Gfpt1 Glutamine--fructose-6-phosphate aminotransferase [isomerizing] 1, Rattus norvegicus

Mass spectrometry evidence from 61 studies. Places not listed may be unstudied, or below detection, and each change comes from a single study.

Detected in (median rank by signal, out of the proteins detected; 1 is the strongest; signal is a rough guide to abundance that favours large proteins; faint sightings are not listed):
* RCS cells [#170 of 3400 (1 study)]
* colon [#250 of 1800 (1 study)]
* submandibular gland [#470 of 4700 (1 study)]
* INS-1 832/13 cells [#400 of 3200 (1 study)]
* INS-1E cells [#690 of 6300 (2 studies, 510 to 860)]
* cardiac fibroblasts [#610 of 2800 (1 study)]
* neurointermediate lobe of pituitary [#1100 of 7400 (2 studies, 1000 to 1100)]
* NR8383 cells [#800 of 3700 (2 studies, 380 to 1200)]
* prostate [#820 of 3900 (1 study)]
* INS-1 cells [#960 of 5000 (1 study)]
* astrocytes [#830 of 3700 (1 study)]
* R28 cells [#890 of 4200 (1 study)]
* biotube graft [#570 of 1600 (1 study)]
* primitive heart tube [#1300 of 7100 (1 study)]
* NR8383 macrophages [#570 of 1300 (1 study)]
* oligodendrocyte precursor cells [#930 of 3400 (1 study)]
* cardiomyocytes [#1100 of 4000 (3 studies, 820 to 2600)]
* ovary [#990 of 2300 (1 study)]
* heart primordium [#1800 of 7200 (1 study)]
* liver [#1300 of 3400 (11 studies, middle half 800 to 1500)]
* lateral septum [#1400 of 3800 (1 study)]
* thymus [#1500 of 3800 (1 study)]
* spermatocytes [#1900 of 4300 (1 study)]
* spinal cord [#2100 of 5500 (2 studies, 1400 to 2800)]
* spleen [#1500 of 2600 (1 study)]
* spermatids [#2000 of 4200 (1 study)]
* PC12 cells [#1900 of 3600 (3 studies, 1100 to 2200)]
* primary hepatocytes [#1500 of 2200 (1 study)]
* cortical neurons [#2200 of 4700 (1 study)]
* kidney [#2900 of 7600 (2 studies, 2600 to 3100)]
* lung [#2400 of 5100 (3 studies, 1700 to 2700)]
* testis [#2000 of 3000 (4 studies, 1900 to 2700)]
* bone marrow mesenchymal stromal cells [#3300 of 7300 (1 study)]
* glomerulus [#3100 of 6200 (1 study)]
* brain [#3200 of 5700 (2 studies, 2100 to 4200)]
* Sertoli cells [#2800 of 4400 (1 study)]
* frontal cortex [#3100 of 4800 (1 study)]
* cultured neuronal cells [#3500 of 6300 (1 study)]
* medial amygdala [#3000 of 4500 (1 study)]
* left atrium [#3400 of 5600 (1 study)]
* right atrium [#3500 of 5700 (1 study)]
* trigeminal ganglion [#3300 of 4800 (1 study)]
* heart [#4000 of 6700 (1 study)]
* kidney tubules [#3800 of 5900 (1 study)]
* hippocampus [#4400 of 8000 (3 studies, 2500 to 4500)]

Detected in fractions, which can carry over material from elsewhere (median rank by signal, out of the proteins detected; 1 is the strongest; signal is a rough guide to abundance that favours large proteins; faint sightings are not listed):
* INS-1E cells, cytoplasm [#290 of 6800 (1 study)]
* L6 myoblasts, membranes [#450 of 6200 (1 study)]

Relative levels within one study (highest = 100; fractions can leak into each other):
* fractions of INS-1E cells: cytoplasm 100, whole 22, membranes 1, nucleus 1

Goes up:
* Tbx18 transduction vs GFP transduction, in neonatal rat ventricular myocytes in culture: 2.3-fold (n=5)

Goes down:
* 7-day myotubes vs undifferentiated myoblasts, in membrane-enriched fraction of rat L6 myoblast cell line differentiated into myotubes: 2.1-fold (n=3)

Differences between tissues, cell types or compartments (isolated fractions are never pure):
* cytoplasm vs total lysate, in Rattus norvegicus INS-1E cells: 3.3-fold higher (n=3)
* membrane fraction vs total lysate, in Rattus norvegicus INS-1E cells: 26-fold lower (n=3)
* nucleus vs total lysate, in Rattus norvegicus INS-1E cells: 24-fold lower (n=3)
* left atrium vs left ventricle, in heart tissue of rats: 1.9-fold higher (n=3)
* right atrium vs right ventricle, in heart tissue of rats: 1.7-fold higher (n=3)
* testis vs liver, both fresh frozen, in Rattus norvegicus: 1.8-fold lower (n=4)
* testis vs kidney, in Rattus norvegicus: 2-fold higher (n=4)